TG 18:3_33:2

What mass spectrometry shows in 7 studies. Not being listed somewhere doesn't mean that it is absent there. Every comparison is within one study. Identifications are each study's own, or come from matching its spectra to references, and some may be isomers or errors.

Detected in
• blood plasma (Homo sapiens) — 4 studies
• blood serum (Homo sapiens) — 1 study
• feces (Homo sapiens) — 1 study
• liver (Mus musculus) — 1 study

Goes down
• liver of adult male mice; chronic 10% CCl4 vs olive oil control: 2.7-fold (n=6)
• liver of adult male mice; acute 5% CCl4 vs olive oil control: 1.5-fold (n=6)